== N-acetylgalactosamine kinase (Galk2) in Mus musculus (entries 1 to 154 of 308) ==

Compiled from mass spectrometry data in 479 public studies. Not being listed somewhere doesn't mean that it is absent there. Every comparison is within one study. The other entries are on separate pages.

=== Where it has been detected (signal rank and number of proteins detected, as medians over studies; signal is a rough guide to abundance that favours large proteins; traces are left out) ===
- γδT17 cells [rank 240 of 6100 (1 study)]
- preosteoclasts [rank 920 of 5600 (1 study)]
- cultured microglia [rank 1000 of 7000 (1 study)]
- BV-2 cells [rank 1000 of 6000 (5 studies, 790 to 2500)]
- thymus [rank 1200 of 7800 (3 studies, 1200 to 2000)]
- Paneth cells (Mus musculus with Salmonella enterica) [rank 990 of 4600 (1 study)]
- large intestine [rank 1300 of 7300 (1 study)]
- liver sinusoidal endothelial cells [rank 1200 of 6500 (1 study)]
- peritoneal mast cells [rank 1000 of 4700 (1 study)]
- liver endothelial cells [rank 990 of 4100 (1 study)]
- Paneth cells [rank 1100 of 4600 (1 study)]
- IMG microglial cells [rank 1400 of 7700 (2 studies)]
- bone marrow-derived macrophages [rank 1200 of 5600 (10 studies, middle half 1100 to 1400)]
- microglia [rank 1200 of 5600 (10 studies, middle half 1100 to 1300)]
- reprogrammed hepatocytes [rank 1000 of 3800 (1 study)]
- naive CD4+ T cells [rank 950 of 3500 (4 studies, 890 to 1200)]
- naive CD8+ T cells [rank 1100 of 4700 (2 studies, 1000 to 1200)]
- B16-F10 cells [rank 1400 of 7400 (1 study)]
- spleen T cells [rank 960 of 3300 (1 study)]
- EpH4 cells [rank 710 of 1800 (1 study)]
- adipose tissue [rank 1400 of 6500 (1 study)]
- peritoneal macrophages [rank 1400 of 6800 (1 study)]
- spinal cord macrophages [rank 1600 of 8400 (1 study)]
- natural killer cells [rank 1200 of 4600 (1 study)]
- proximal colon [rank 1400 of 5900 (1 study)]
- pancreatic islets [rank 1400 of 5700 (6 studies, 820 to 2500)]
- C2C12 cells [rank 1500 of 6100 (2 studies, 1100 to 1900)]
- CD4+ T cells [rank 1600 of 6600 (8 studies, middle half 1200 to 1900)]
- BMA3.1A7 cells [rank 1400 of 5500 (1 study)]
- pancreas [rank 1600 of 7000 (3 studies, 1200 to 1800)]
- nucleus pulposus [rank 1300 of 4300 (1 study)]
- B16 cells [rank 1500 of 5600 (1 study)]
- sublingual gland [rank 1300 of 3900 (1 study)]
- distal colon [rank 1600 of 6000 (1 study)]
- visceral adipose tissue [rank 1600 of 6300 (2 studies)]
- cancer-associated fibroblasts [rank 1500 of 5500 (1 study)]
- kidney [rank 1500 of 5100 (24 studies, middle half 1400 to 1900)]
- sciatic nerve [rank 1700 of 6700 (4 studies, 610 to 3300)]
- macrophages [rank 1500 of 5500 (2 studies, 1100 to 1900)]
- subcutaneous adipose tissue [rank 1700 of 6200 (2 studies, 1600 to 1700)]
- Hoxb8-derived macrophages [rank 1500 of 5100 (2 studies, 1500 to 1600)]
- immortalized bone marrow-derived macrophages [rank 1400 of 4400 (5 studies, 720 to 2500)]
- kidney glomerulus [rank 2000 of 8800 (1 study)]
- stomach [rank 1900 of 7700 (3 studies, 1800 to 2100)]
- cecum [rank 1400 of 4200 (1 study)]
- MIN6 cells [rank 1700 of 5600 (2 studies, 1400 to 1900)]
- 3T3-L1 adipocytes [rank 1200 of 3000 (1 study)]
- peritoneal exudate cells [rank 1500 of 4700 (1 study)]
- cerebrospinal fluid [rank 1200 of 2800 (1 study)]
- activated B cells [rank 2000 of 7800 (2 studies, 1600 to 2400)]
- ovary [rank 1900 of 6900 (2 studies, 1800 to 2000)]
- retina [rank 1600 of 4600 (8 studies, middle half 1500 to 1900)]
- submandibular gland [rank 1500 of 3900 (1 study)]
- immortalized macrophages [rank 1400 of 3400 (2 studies, 1200 to 1600)]
- epididymal white adipose tissue [rank 1800 of 5500 (4 studies, 900 to 2600)]
- RAW264.7 cells [rank 1700 of 5300 (3 studies, 1600 to 2500)]
- lung [rank 1900 of 6300 (15 studies, middle half 1600 to 2500)]
- marginal zone B cells [rank 1700 of 4900 (1 study)]
- splenic marginal zone B cells [rank 1700 of 4900 (1 study)]
- lung fibroblasts [rank 2000 of 7100 (1 study)]
- skin fibroblasts [rank 1800 of 5400 (1 study)]
- intestine [rank 2100 of 7600 (3 studies, 1900 to 2800)]
- osteoclasts [rank 1400 of 3400 (1 study)]
- muscle stem cells [rank 1900 of 5900 (2 studies, 1300 to 2400)]
- gonadal adipose tissue [rank 2000 of 6400 (1 study)]
- splenic red pulp macrophages [rank 2000 of 6400 (1 study)]
- alveolar macrophages [rank 1600 of 4000 (1 study)]
- neural retina [rank 2000 of 6200 (2 studies, 1900 to 2100)]
- LLC cells [rank 1900 of 5500 (1 study)]
- subcutaneous white adipose tissue [rank 2000 of 6100 (3 studies, 1100 to 2000)]
- cortical thymic epithelial cells [rank 1400 of 2900 (1 study)]
- spleen [rank 2100 of 6600 (11 studies, middle half 1800 to 2300)]
- ileum [rank 2000 of 6100 (1 study)]
- midbrain [rank 1800 of 5100 (1 study)]
- bone marrow inflammatory monocytes [rank 2100 of 6700 (1 study)]
- peripheral nerve [rank 1400 of 2900 (1 study)]
- Th2 cells [rank 2200 of 7200 (2 studies, 2000 to 2400)]
- Th17 cells [rank 2000 of 6000 (1 study)]
- gonadal white adipocytes [rank 2300 of 7600 (1 study)]
- bone marrow [rank 2300 of 7600 (2 studies, 2300 to 2400)]
- lung tumor [rank 1900 of 5000 (2 studies, 1500 to 2300)]
- splenic CD4+ T cells [rank 1100 of 1700 (1 study)]
- dorsal root ganglion [rank 2500 of 8800 (2 studies, 1500 to 3600)]
- J774A.1 cells [rank 2100 of 5900 (1 study)]
- B cells [rank 2100 of 6000 (3 studies, 2000 to 2400)]
- blood progenitor cells [rank 2500 of 8300 (1 study)]
- thoracic aorta [rank 2400 of 7900 (1 study)]
- Ba/F3 cells [rank 2000 of 4900 (3 studies, 1700 to 2200)]
- induced regulatory T cells [rank 1700 of 3800 (1 study)]
- spleen B cells [rank 2200 of 5900 (2 studies, 2100 to 2200)]
- small intestine [rank 2300 of 6900 (1 study)]
- nucleus accumbens [rank 2100 of 5400 (1 study)]
- bone marrow-derived macrophages (Mus musculus with Mycobacterium avium) [rank 1300 of 2100 (1 study)]
- hematopoietic progenitor cells [rank 2300 of 6600 (1 study)]
- small cell lung cancer cells [rank 2200 of 5700 (1 study)]
- AML cells [rank 2100 of 5600 (1 study)]
- kidney cortex [rank 1200 of 1700 (1 study)]
- heart left ventricle [rank 2000 of 5000 (3 studies, 1700 to 2200)]
- right atrium [rank 2100 of 5500 (2 studies, 2000 to 2200)]
- CD8+ T cells [rank 2400 of 6700 (12 studies, middle half 1300 to 2800)]
- pancreatic epithelial cells [rank 2100 of 5400 (1 study)]
- alveolar type 2 cells [rank 1800 of 3700 (1 study)]
- calvarial osteoblasts [rank 2000 of 4800 (1 study)]
- AML12 cells [rank 2300 of 5800 (2 studies, 2200 to 2300)]
- lymph node fibroblastic reticular cells [rank 1600 of 2800 (1 study)]
- colon [rank 1700 of 3400 (11 studies, middle half 1500 to 2000)]
- left atrium [rank 2200 of 5300 (2 studies)]
- glomerulus [rank 2200 of 5100 (4 studies, 1600 to 3800)]
- NIH-3T3 cells [rank 2200 of 5300 (6 studies, 1300 to 3900)]
- brown adipose tissue [rank 2100 of 4700 (7 studies, 1100 to 2900)]
- neuroblastoma tumor [rank 2800 of 8200 (2 studies, 2500 to 3000)]
- tenocytes [rank 2400 of 6200 (1 study)]
- pericytes [rank 2200 of 5000 (1 study)]
- testis [rank 2600 of 7200 (5 studies, 2000 to 2900)]
- forearm bone [rank 2500 of 6400 (1 study)]
- skeletal muscle [rank 2700 of 7500 (2 studies, 2400 to 3000)]
- mast cells [rank 2500 of 6600 (1 study)]
- T cells [rank 2400 of 6100 (3 studies, 520 to 2600)]
- preMegE bone marrow progenitors [rank 2000 of 4200 (1 study)]
- paw skin [rank 2600 of 6900 (2 studies)]
- bone marrow-derived dendritic cells [rank 1700 of 2900 (2 studies, 1500 to 1900)]
- intestinal epithelial cells [rank 2700 of 7300 (1 study)]
- LM3 cells [rank 2400 of 5800 (1 study)]
- ML-1 cells [rank 2700 of 7000 (1 study)]
- cardiomyocytes [rank 2400 of 5800 (2 studies, 1500 to 3400)]
- liver [rank 2300 of 5400 (60 studies, middle half 2100 to 2800)]
- heart [rank 2200 of 4700 (20 studies, middle half 2000 to 2500)]
- hepatocytes [rank 2900 of 7700 (2 studies, 2300 to 3400)]
- iKras PDAC cells [rank 2300 of 5100 (1 study)]
- lymph node T cells [rank 2700 of 7000 (1 study)]
- bone marrow-derived dendritic cells (Mus musculus with Murine coronavirus) [rank 1700 of 2600 (1 study)]
- intestinal organoids [rank 2400 of 5300 (2 studies, 2200 to 2700)]
- podocytes [rank 2500 of 5500 (2 studies, 1900 to 3000)]
- Hoxb8-derived neutrophils [rank 2100 of 3900 (1 study)]
- mIMCD3 cells [rank 2500 of 5500 (1 study)]
- pancreatic cancer organoids [rank 2400 of 5100 (1 study)]
- fetal liver HSPCs [rank 2100 of 3800 (1 study)]
- N9 microglia [rank 2700 of 6300 (1 study)]
- cortical astrocytes [rank 2800 of 6500 (1 study)]
- embryonic fibroblasts [rank 2700 of 6400 (17 studies, middle half 2200 to 3600)]
- fibroblasts [rank 2700 of 6400 (2 studies, 2600 to 2900)]
- cytotoxic T cells [rank 2800 of 6600 (5 studies, 2600 to 3200)]
- glomerular endothelial cells [rank 2200 of 4000 (1 study)]
- blood basophils [rank 2100 of 3700 (1 study)]
- Hoxb8 progenitor cells [rank 2400 of 4800 (1 study)]
- bEnd.3 cells [rank 2600 of 5300 (2 studies, 2200 to 3000)]
- embryonic stem cells [rank 2700 of 5700 (13 studies, middle half 2500 to 3400)]
- cardiac outflow tract [rank 2800 of 6200 (1 study)]
- tendon [rank 2100 of 3600 (1 study)]
- oocytes [rank 2400 of 4700 (2 studies, 2300 to 2500)]
- femur [rank 2800 of 6200 (1 study)]
- brain endothelial cells [rank 2500 of 4900 (4 studies, 2100 to 2900)]
- aorta [rank 2400 of 4400 (3 studies, 2100 to 2500)]
- kidney tubules [rank 2800 of 6100 (2 studies, 1700 to 3800)]